Mus musculus Unc5c Netrin receptor UNC5C

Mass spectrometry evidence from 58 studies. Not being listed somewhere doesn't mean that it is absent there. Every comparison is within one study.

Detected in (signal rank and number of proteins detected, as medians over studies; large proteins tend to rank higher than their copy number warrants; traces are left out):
- cerebrospinal fluid	#1200 of 1900 (3 studies, 850 to 1200)
- cortical neurons	#3000 of 8600 (1 study)
- Neuro-2a cells	#2900 of 7200 (2 studies, 1400 to 4400)
- primary neurons	#3400 of 9200 (1 study)
- striatum	#3300 of 7700 (2 studies, 2800 to 3900)
- hippocampus	#3200 of 6600 (10 studies, middle half 2900 to 3800)
- cerebellum	#2800 of 5000 (2 studies, 2100 to 3500)
- cultured hippocampal neurons	#2600 of 4400 (1 study)
- hippocampal neurons	#3700 of 8000 (1 study)
- B16-F10 cells	#3800 of 7400 (1 study)
- dentate gyrus	#3100 of 4700 (1 study)
- mini-oocytes	#3500 of 6000 (1 study)
- cerebral cortex	#4000 of 6900 (4 studies, 2800 to 4500)
- embryonic fibroblasts	#4300 of 7700 (5 studies, 3400 to 6200)
- brain	#4300 of 7600 (8 studies, middle half 3300 to 5200)
- prefrontal cortex	#4100 of 6400 (1 study)
- tenocytes	#4000 of 6200 (1 study)
- hypothalamus	#4300 of 6300 (3 studies)
- thalamus	#5200 of 8800 (1 study)
- embryo head	#4900 of 7400 (1 study)
- glomeruli	#6300 of 9700 (1 study)

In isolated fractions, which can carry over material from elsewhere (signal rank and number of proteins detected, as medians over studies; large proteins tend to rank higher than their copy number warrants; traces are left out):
- B16-F1R2 cells, extracellular vesicles	#200 of 1500 (1 study)
- B16-F10 cells, extracellular vesicles	#260 of 1400 (2 studies, 240 to 280)
- hippocampus, synaptosomes	#620 of 8100 (1 study)
- B16-F1 cells, extracellular vesicles	#320 of 1500 (1 study)
- cerebral cortex, synaptosomes	#880 of 8100 (1 study)
- cancer-associated fibroblasts, culture medium	#650 of 3400 (1 study)
- hippocampus, cytosol	#1400 of 7800 (1 study)
- cerebral cortex, cytosol	#1700 of 8200 (1 study)

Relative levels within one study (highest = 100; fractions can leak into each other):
- hippocampus 100, frontal cortex 71, cerebellum 66, septum 62, down to tectum 45

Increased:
- trametinib plus nintedanib (3 days) vs untreated [secreted proteins in concentrated culture supernatant of mouse 9091 pancreatic cancer cells]: 15x (n=3)
- trametinib plus nintedanib (7 days) vs untreated [secreted proteins in concentrated culture supernatant of mouse 9091 pancreatic cancer cells]: 22x (n=3)
- 4F mini-oocytes (day 21) vs in vivo fully grown oocytes [oocyte-like cells (mini-oocytes) induced in culture from mouse embryonic stem cells vs fully grown oocytes collected from ovaries of mice]: 4.8x (n=3)
- 8F mini-oocytes (day 21) vs in vivo fully grown oocytes [oocyte-like cells (mini-oocytes) induced in culture from mouse embryonic stem cells vs fully grown oocytes collected from ovaries of mice]: 3x (n=3)

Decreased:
- DSS colitis day 80 vs healthy [decellularized extracellular matrix of colon from mice]: 6.1x (n=5)
- Ndufs4 knockout vs non-targeting control [allograft tumors of mouse melanoma cells grown in C57BL/6 mice]: 1.3x (n=4)

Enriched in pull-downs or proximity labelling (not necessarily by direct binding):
- light irradiation (100 mA) vs no light [biotin-labeled proteins enriched from mouse cerebellum after in vivo photo-proximity labeling with GRID2 nanobody Nb381-DBF and labeling reagent 3 (Hyd-PEG4-dBt)]: 5.6x (n=2)
- light irradiation (50 mA) vs no light [biotin-labeled proteins enriched from mouse cerebellum after in vivo photo-proximity labeling with GRID2 nanobody Nb381-DBF and labeling reagent 3 (Hyd-PEG4-dBt)]: 3.7x (n=2)

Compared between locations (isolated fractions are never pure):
- cranial vs spinal motor neurons, both untreated at 0 h [Mus musculus]: 2.2x higher (n=2)

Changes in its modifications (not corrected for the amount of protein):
- T489 phosphorylation (O08747): TrkC D240A;D242A knock-in vs wild type [hippocampus of 4-week-old mice]: 1.5x higher (n=4)